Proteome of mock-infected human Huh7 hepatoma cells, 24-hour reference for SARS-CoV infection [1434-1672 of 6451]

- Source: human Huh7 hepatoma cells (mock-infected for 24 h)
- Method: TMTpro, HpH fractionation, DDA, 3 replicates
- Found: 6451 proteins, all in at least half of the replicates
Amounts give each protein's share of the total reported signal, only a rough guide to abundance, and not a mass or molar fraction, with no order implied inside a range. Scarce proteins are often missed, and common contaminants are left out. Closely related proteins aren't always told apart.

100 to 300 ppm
- AAAS
- ABCB1
- ABCF3
- ABHD12
- ACAD11
- AGPAT2
- AKAP9
- AKR1C1
- AMPD2
- AP2A2
- ARFGEF2
- ARFIP1
- ARL1
- ARPC1A
- ASAH1
- ASCC3
- ASH2L
- ATP5MG
- ATP6V1C1
- BIN1
- BOP1
- BTF3
- BYSL
- CA2
- CAB39
- CAMK2D
- CAPG
- CAPN1
- CAPZA1
- CARS1
- CAST
- CBS
- CD63
- CDH1
- CHMP4B
- CHORDC1
- CHP1
- CHST13
- CLTA
- COG4
- COL18A1
- COX5A
- CPSF7
- CRKL
- CRTAP
- CSNK2B
- CTR9
- CYB5A
- DBT
- DCXR
- DDX24
- DDX41
- DHODH
- DHX16
- DLG1
- DNAJC1
- DNAJC11
- DNAJC19
- DNAJC9
- DNTTIP2
- DST
- ECE1
- EEFSEC
- EHD1
- EHD4
- EIF4G3
- ELMOD2
- EPHB4
- FAM162A
- FARSA
- FERMT2
- FIP1L1
- FNDC3A
- FNDC3B
- GATM
- GNS
- GOLIM4
- GOPC
- GRSF1
- GTF2F2
- GTF3C4
- H1-2
- HACL1
- HDAC1
- HEXA
- HMGB3
- HMGCL
- HMGN1
- HS2ST1
- HSPA2
- HTT
- ISOC1
- IST1
- JUP
- KDM2A
- KIF23
- KIF2A
- KLB
- KLC2
- L1RE1
- LACTB2
- LARP4
- LRRC40
- LRRFIP1
- LUZP1
- MAD2L1
- MAIP1
- MAVS
- MBD3
- MCCC1
- ME1
- METAP2
- MGAT1
- MPHOSPH10
- MRE11
- MRPL15
- MRPL24
- MRPS15
- MRPS23
- MRPS27
- MRPS35
- MRPS7
- MT-CO2
- NAA50
- NAP1L4
- NAXE
- NCEH1
- NCOA5
- NDUFA10
- NDUFAF2
- NDUFS2
- NECTIN2
- NELFA
- NFS1
- NIBAN2
- NIF3L1
- NIFK
- NIT2
- NOC4L
- NOL6
- NUBPL
- NUCB2
- NUCKS1
- NUDT5
- NUP188
- NUTF2
- PAF1
- PAFAH1B3
- PAPSS1
- PCCA
- PCYT1A
- PCYT2
- PEPD
- PFDN2
- PGP
- PHIP
- PHPT1
- PHYH
- PKP2
- PLAA
- PLCG1
- PNO1
- POLR1E
- POLRMT
- PPAT
- PPFIA1
- PRPF3
- PRRC1
- PTBP2
- PTPN11
- PUM3
- PUS1
- RAB13
- RAB21
- RAB2A
- RAB43
- RAB5C
- RBBP4
- RBM17
- RBM22
- REEP5
- RFC2
- RFC5
- RHEB
- RPF2
- RPL37
- RRP9
- RTF1
- S100A13
- SARS2
- SEC13
- SEC23B
- SEC24D
- SEL1L
- SERPINE1
- SH3GL1
- SMARCE1
- SMS
- SNAP23
- SNRPB
- SOAT1
- SRSF4
- SSR1
- STAG2
- TES
- TEX10
- THOC3
- THOC5
- TIMM50
- TM9SF2
- TMEM109
- TMTC3
- TOR1AIP1
- TRA2A
- TRIP12
- TRIR
- TRNT1
- TRRAP
- TSN
- TTC1
- TXNL1
- UBE3A
- UBR5
- USP9X
- VAMP8
- VPS29
- VSNL1
- WDR18
- WDR3
- WDR33
- XAB2
- XPC
- XPNPEP1
- XPOT
- YARS2
- YWHAG
- ZC3H11A
- ZC3H14
- ZFR